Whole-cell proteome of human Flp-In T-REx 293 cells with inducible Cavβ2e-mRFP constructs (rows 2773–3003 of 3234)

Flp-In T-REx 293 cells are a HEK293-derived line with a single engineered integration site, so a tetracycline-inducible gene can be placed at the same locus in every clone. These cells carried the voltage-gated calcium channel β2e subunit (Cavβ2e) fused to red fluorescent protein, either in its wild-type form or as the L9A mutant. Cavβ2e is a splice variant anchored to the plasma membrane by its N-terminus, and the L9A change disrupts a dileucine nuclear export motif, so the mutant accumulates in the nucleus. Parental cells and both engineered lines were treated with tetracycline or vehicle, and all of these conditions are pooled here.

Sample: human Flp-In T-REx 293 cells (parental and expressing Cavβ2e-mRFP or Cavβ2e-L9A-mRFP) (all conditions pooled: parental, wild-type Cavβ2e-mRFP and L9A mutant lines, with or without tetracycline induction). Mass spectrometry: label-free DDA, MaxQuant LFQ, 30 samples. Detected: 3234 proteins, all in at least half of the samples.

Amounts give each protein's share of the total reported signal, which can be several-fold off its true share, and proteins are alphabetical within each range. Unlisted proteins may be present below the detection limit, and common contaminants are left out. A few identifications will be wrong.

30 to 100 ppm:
- ABCB10 [Q9NRK6]
- ABR [Q12979]
- ABRAXAS2 [Q15018]
- ACAD11 [Q709F0]
- ACBD6 [Q9BR61]
- ACOT8 [O14734]
- AKAP8 [O43823]
- ALCAM [Q13740]
- AMPD2 [Q01433]
- ANKHD1 [Q8IWZ3]
- ANKRD17 [O75179]
- ANKRD28 [O15084]
- ANKRD54 [Q6NXT1]
- ANXA1 [P04083]
- ANXA4 [P09525]
- ARFGAP2 [Q8N6H7]
- ARHGEF1 [Q92888]
- ARIH2 [O95376]
- ARK2N [Q96B23]
- ASPSCR1 [Q9BZE9]
- ATRX [P46100]
- BAIAP2 [Q9UQB8]
- C1orf122 [Q6ZSJ8]
- CCDC22 [O60826]
- CCDC50 [Q8IVM0]
- CCNA2 [P20248]
- CDK2AP1/CDK2AP2 [O14519]
- CERT1 [Q9Y5P4]
- CHRAC1 [Q9NRG0]
- CKAP2 [Q8WWK9]
- CLASP1 [Q7Z460]
- CMC2 [Q9NRP2]
- CNOT10 [Q9H9A5]
- CNOT7 [Q9UIV1]
- COG2 [Q14746]
- COQ9 [O75208]
- CREG1 [O75629]
- CRNKL1 [Q9BZJ0]
- CTSA [P10619]
- CUX1 [P39880]
- DCAF1 [Q9Y4B6]
- DCAF13 [Q9NV06]
- DHCR24 [Q15392]
- DHTKD1 [Q96HY7]
- DNAJB6 [O75190]
- DNM1 [Q05193]
- DOCK7 [Q96N67]
- DPF2 [Q92785]
- DPH1 [Q9BZG8]
- DPP9 [Q86TI2]
- DUS3L [Q96G46]
- DYNC2H1 [Q8NCM8]
- ECHDC1 [Q9NTX5]
- EED [O75530]
- ENPP4 [Q9Y6X5]
- EPCAM [P16422]
- EPS15 [P42566]
- ERGIC3 [Q9Y282]
- EXOC1 [Q9NV70]
- EXOC5 [O00471]
- FARP1 [Q9Y4F1]
- FHL3 [Q13643]
- FNTB [P49356]
- GCA [P28676]
- GEMIN8 [Q9NWZ8]
- GET4 [Q7L5D6]
- GGPS1 [O95749]
- GM2A [P17900]
- GMDS [O60547]
- GMPR2 [Q9P2T1]
- GNL2 [Q13823]
- GOLPH3L [Q9H4A5]
- GRIPAP1 [Q4V328]
- HACL1 [Q9UJ83]
- HARS2 [P49590]
- HAUS5 [O94927]
- HLCS [P50747]
- HPF1 [Q9NWY4]
- HSDL1 [Q3SXM5]
- IAH1 [Q2TAA2]
- ILK [Q13418]
- KATNB1 [Q9BVA0]
- KBTBD6/KBTBD7 [Q86V97]
- KIAA2013 [Q8IYS2]
- KIF4A [O95239]
- KLC4 [Q9NSK0]
- KLHL15 [Q96M94]
- KRR1 [Q13601]
- KTI12 [Q96EK9]
- LAMB1 [P07942]
- LAMTOR4 [Q0VGL1]
- LCMT1 [Q9UIC8]
- LSG1 [Q9H089]
- LSM14B [Q9BX40]
- LSR [Q86X29]
- LYAR [Q9NX58]
- LZIC [Q8WZA0]
- MCCC1 [Q96RQ3]
- MED18 [Q9BUE0]
- MEN1 [O00255]
- METTL13 [Q8N6R0]
- MINDY3 [Q9H8M7]
- MNAT1 [P51948]
- MOCS2 [O96033]
- MOGS [Q13724]
- MPC2 [O95563]
- MRPL30 [Q8TCC3]
- MRPS26 [Q9BYN8]
- MSTO1 [Q9BUK6]
- MTA3 [Q9BTC8]
- MTDH [Q86UE4]
- MTMR6 [Q9Y217]
- NAGK [Q9UJ70]
- NBN [O60934]
- NCBP3 [Q53F19]
- NDUFA7 [O95182]
- NDUFB1 [O75438]
- NDUFB8 [O95169]
- NEFL [P07196]
- NELFE [P18615]
- NFU1 [Q9UMS0]
- NFYA [P23511]
- NOP14 [P78316]
- NUF2 [Q9BZD4]
- PAK1IP1 [Q9NWT1]
- PALLD [Q8WX93]
- PALS2 [Q9NZW5]
- PBRM1 [Q86U86]
- PC [P11498]
- PHIP [Q8WWQ0]
- PI4KA [P42356]
- PIGS [Q96S52]
- PIP5K1A [Q99755]
- PLK1 [P53350]
- POGZ [Q7Z3K3]
- POLE [Q07864]
- POLR3E [Q9NVU0]
- PPHLN1 [Q8NEY8]
- PPIC [P45877]
- PREPL [Q4J6C6]
- PRMT3 [O60678]
- RAD51C [O43502]
- RAP1A [P62834]
- RB1 [P06400]
- RBM26 [Q5T8P6]
- RBMS1 [P29558]
- RING1 [Q06587]
- RINT1 [Q6NUQ1]
- RIOK1 [Q9BRS2]
- RIOK2 [Q9BVS4]
- RMDN1 [Q96DB5]
- RNF213 [Q63HN8]
- RNF214 [Q8ND24]
- RNGTT [O60942]
- RPP25L [Q8N5L8]
- RRAGA/RRAGB [Q7L523]
- SCAF11 [Q99590]
- SCPEP1 [Q9HB40]
- SCRN3 [Q0VDG4]
- SDSL [Q96GA7]
- SEC24B [O95487]
- SERPINB1 [P30740]
- SETD3 [Q86TU7]
- SIRT2 [Q8IXJ6]
- SKP2 [Q13309]
- SLC7A5 [Q01650]
- SNTB2 [Q13425]
- SPEN [Q96T58]
- SRGAP2 [O75044]
- STAMBP [O95630]
- STAT5B/STAT5A [P51692]
- STAU2 [Q9NUL3]
- STRIP1 [Q5VSL9]
- STRN3 [Q13033]
- STXBP3 [O00186]
- SUGP2 [Q8IX01]
- SURF1 [Q15526]
- SUZ12 [Q15022]
- TAMM41 [Q96BW9]
- TBC1D15 [Q8TC07]
- TBC1D24 [Q9ULP9]
- THG1L [Q9NWX6]
- THOC7 [Q6I9Y2]
- TIA1 [P31483]
- TNIK [Q9UKE5]
- TOE1 [Q96GM8]
- TOMM5 [Q8N4H5]
- TOR1A [O14656]
- TOX4 [O94842]
- TP53BP2 [Q13625]
- TRAF2 [Q12933]
- TRMT5 [Q32P41]
- TRMT6 [Q9UJA5]
- TRMT61A [Q96FX7]
- TRRAP [Q9Y4A5]
- TTC27 [Q6P3X3]
- TWSG1 [Q9GZX9]
- TYSND1 [Q2T9J0]
- UAP1L1 [Q3KQV9]
- UBE3A [Q05086]
- UBL7 [Q96S82]
- ULK3 [Q6PHR2]
- URB1 [O60287]
- VPS50 [Q96JG6]
- VPS52 [Q8N1B4]
- WASF2 [Q9Y6W5]
- WDR11 [Q9BZH6]
- WDR33 [Q9C0J8]
- WDR45B [Q5MNZ6]
- WDR70 [Q9NW82]
- WDR73 [Q6P4I2]
- WTAP [Q15007]
- YME1L1 [Q96TA2]
- ZFYVE16 [Q7Z3T8]
- ZMYM4 [Q5VZL5]
- ZNF703 [Q9H7S9]

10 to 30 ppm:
- DHX8 [Q14562]
- FN3KRP [Q9HA64]
- GPN3 [Q9UHW5]
- MAP3K7 [O43318]
- NCAM1 [P13591]
- NHERF2 [Q15599]
- NT5C3A [Q9H0P0]
- PANK4 [Q9NVE7]
- PEX14 [O75381]
- PSMG3 [Q9BT73]
- SACM1L [Q9NTJ5]
- SLC35A4 [L0R6Q1]
- SRC [P12931]
- VPS33A [Q96AX1]
- ZFPL1 [O95159]